== Gallus gallus ACTR1A Uncharacterized protein [Q5ZM58] ==

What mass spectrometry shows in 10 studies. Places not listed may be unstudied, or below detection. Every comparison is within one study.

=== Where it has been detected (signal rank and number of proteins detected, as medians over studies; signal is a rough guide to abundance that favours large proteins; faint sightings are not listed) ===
- midbrain: no. 240 of 5800 (1 study)
- brain: no. 350 of 6300 (1 study)
- chondrogenic micromass culture: no. 610 of 5900 (1 study)
- DT40 cells: no. 640 of 5100 (2 studies, 610 to 680)
- embryonic fibroblasts: no. 660 of 2300 (1 study)
- bursa of Fabricius (Gallus gallus with Reticuloendotheliosis virus): no. 1100 of 5600 (1 study)
- liver: no. 1200 of 5300 (1 study)
- breast muscle: no. 690 of 1300 (1 study)

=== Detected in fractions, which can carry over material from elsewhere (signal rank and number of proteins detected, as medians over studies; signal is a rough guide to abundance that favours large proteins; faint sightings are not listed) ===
- pectoralis major muscle, sarcoplasmic reticulum: no. 290 of 1700 (1 study)
- DT40 cells, chromatin: no. 1400 of 5700 (1 study)

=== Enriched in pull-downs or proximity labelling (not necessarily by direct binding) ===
- anti-GFP pull-down of PCM1-GFP vs IgG control pull-down [pull-downs of centriolar satellites from sucrose gradient fractions of chicken DT40 cells expressing PCM1-GFP]: 590x (n=5)
- anti-GFP pull-down of PCM1-GFP vs IgG control pull-down, in STIL knockout cells [pull-downs of centriolar satellites from sucrose gradient fractions of chicken STIL knockout DT40 cells expressing PCM1-GFP]: 500x (n=4)